== Aedes aegypti 1-Cys peroxiredoxin (5574193) ==

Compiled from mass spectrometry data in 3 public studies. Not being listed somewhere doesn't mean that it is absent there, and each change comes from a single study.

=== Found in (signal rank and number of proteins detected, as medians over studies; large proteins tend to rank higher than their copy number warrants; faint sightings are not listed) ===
- midgut	#29 of 2900 (1 study)
- testis (Aedes aegypti with Wolbachia pipientis)	#240 of 2400 (1 study)
- Aag-2 cells (Aedes aegypti with Chikungunya virus)	#260 of 1300 (1 study)
- Aag-2 cells	#310 of 1400 (1 study)

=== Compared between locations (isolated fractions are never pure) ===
- early embryo vs testis [Aedes aegypti]: quantified only in testis (n=3)